**Cryptococcus neoformans CNAG_00485, Uncharacterized protein**

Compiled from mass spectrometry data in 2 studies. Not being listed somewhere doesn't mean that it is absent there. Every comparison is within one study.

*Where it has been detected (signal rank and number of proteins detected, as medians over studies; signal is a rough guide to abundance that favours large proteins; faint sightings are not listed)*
  cultured cells [no. 1200 of 3500 (2 studies, 740 to 1700)]

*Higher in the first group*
  Cryptococcus neoformans KN99 cells | DMEM at 37°C and 5% CO2 vs YPD at 30°C, wild type | 8.1× (n=4)
  Cryptococcus neoformans serotype A strains cultured in YPD broth | latent isolate UgCl223 vs reference strain KN99α | 1.8× (n=4)